Rattus norvegicus Czib – CXXC motif containing zinc binding protein

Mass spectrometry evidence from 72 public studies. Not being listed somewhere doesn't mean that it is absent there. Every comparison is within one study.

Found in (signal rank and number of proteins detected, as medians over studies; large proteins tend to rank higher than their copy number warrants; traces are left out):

- INS-1 832/13 cells — #820 of 3200 (1 study)
- INS-1E cells — #1200 of 6300 (2 studies, 810 to 1600)
- NR8383 cells — #1400 of 6000 (1 study)
- left ventricle — #1300 of 5400 (1 study)
- medial prefrontal cortex — #1300 of 4500 (1 study)
- right ventricle — #1400 of 5300 (1 study)
- spinal cord — #1400 of 5500 (4 studies, 760 to 2500)
- lateral septum — #1200 of 3800 (1 study)
- muscle — #760 of 1400 (1 study)
- frontal cortex — #1500 of 5800 (2 studies, 1100 to 2000)
- left atrium — #1500 of 5600 (1 study)
- primitive heart tube — #1700 of 7100 (1 study)
- heart — #1200 of 3200 (10 studies, middle half 950 to 1600)
- urine — #900 of 1900 (1 study)
- right atrium — #1600 of 5700 (1 study)
- medial amygdala — #1400 of 4500 (1 study)
- spleen — #1100 of 2600 (1 study)
- PC12 cells — #1200 of 2900 (2 studies, 950 to 1500)
- heart primordium — #2000 of 7200 (1 study)
- trigeminal ganglion — #1600 of 4800 (1 study)
- cerebellar white matter — #1600 of 4900 (1 study)
- heart left ventricle — #1400 of 3300 (4 studies, 1100 to 2000)
- skeletal muscle — #1200 of 2600 (2 studies, 760 to 1700)
- kidney — #1600 of 4000 (6 studies, 1300 to 2200)
- liver — #1500 of 3500 (8 studies, middle half 1400 to 1800)
- astrocytes — #1600 of 3700 (1 study)
- cochlea — #1200 of 2000 (1 study)
- brain — #1400 of 2800 (7 studies, 660 to 1800)
- hippocampus — #1900 of 4600 (8 studies, middle half 1700 to 2000)
- oligodendrocyte precursor cells — #1600 of 3400 (1 study)
- testis — #1500 of 3000 (4 studies, 1200 to 1800)
- thymus — #1700 of 3800 (1 study)
- cardiomyocytes — #1800 of 4000 (3 studies, 1300 to 2000)
- lung — #2100 of 5100 (3 studies, 1300 to 3800)
- prostate — #1900 of 3900 (1 study)
- cerebellum molecular layer — #2200 of 5100 (1 study)
- nucleus accumbens — #2500 of 5900 (2 studies, 1900 to 3100)
- ovary — #1700 of 2400 (1 study)
- cortical neurons — #2300 of 4700 (1 study)
- kidney tubules — #2700 of 5900 (1 study)
- submandibular gland — #2400 of 4700 (1 study)
- glomerulus — #2800 of 6200 (1 study)
- INS-1 cells — #2600 of 5000 (1 study)
- neurointermediate lobe of pituitary — #3200 of 7400 (2 studies, 3000 to 3300)
- neocortex — #2200 of 3300 (1 study)
- cultured neuronal cells — #3300 of 6300 (1 study)
- bone marrow mesenchymal stromal cells — #4000 of 7300 (1 study)

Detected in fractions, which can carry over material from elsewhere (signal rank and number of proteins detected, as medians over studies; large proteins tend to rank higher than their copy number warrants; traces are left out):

- INS-1E cells, cytoplasm — #790 of 6800 (1 study)

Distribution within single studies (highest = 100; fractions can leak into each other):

- fractions of INS-1E cells: cytoplasm 100, whole 32, nucleus 1, membranes 1

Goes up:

- 7-day myotubes vs undifferentiated myoblasts, in membrane-enriched fraction of rat L6 myoblast cell line differentiated into myotubes: 1.5-fold (n=3)

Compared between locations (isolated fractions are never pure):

- defect callus with scaffold vs contralateral bone, non-diabetic rats, 21 days, in femoral bone tissue of rats: 1.4-fold higher (n=4)
- defect callus with scaffold vs contralateral bone, diabetic rats, 21 days, in femoral bone tissue of rats: 1.5-fold higher (n=4)
- cytoplasm vs total lysate, in Rattus norvegicus INS-1E cells: 2.4-fold higher (n=3)
- membrane fraction vs total lysate, in Rattus norvegicus INS-1E cells: 75-fold lower (n=3)
- nucleus vs total lysate, in Rattus norvegicus INS-1E cells: 39-fold lower (n=3)
- skeletal muscle vs liver, both fresh frozen, in Rattus norvegicus: 2.9-fold higher (n=4)
- testis vs liver, both fresh frozen, in Rattus norvegicus: 1.6-fold higher (n=4)